# Caenorhabditis elegans CELE_K05C4.7, Armadillo repeat-containing protein 1 [Q9XUU5]

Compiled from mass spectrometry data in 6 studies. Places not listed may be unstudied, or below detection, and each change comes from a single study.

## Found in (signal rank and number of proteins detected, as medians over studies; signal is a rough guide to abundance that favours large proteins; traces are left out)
- whole body [#1500 of 4900 (2 studies, 1200 to 1700)]
- whole animal [#2500 of 4300 (1 study)]

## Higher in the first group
- whole Caenorhabditis elegans worms | ufd-3 mutant vs wild type | 2x (n=3)

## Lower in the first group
- whole L1 larvae of Caenorhabditis elegans lin-52(n771) mutants | UV-B (60 mJ/cm2, 6 h) vs mock treatment | 7.8x (n=5)
- whole adult C. elegans worms | day 5 vs day 1 of adulthood, wild type | 2x (n=4)
- whole adult C. elegans worms | daf-2(e1370) vs wild type, both at day 15 of adulthood | quantified only in WT day 15 (n=4)
- whole adult Caenorhabditis elegans worms fed E. coli HT115 | adult day 12 vs adult day 2, both control RNAi | 1.6x (n=5)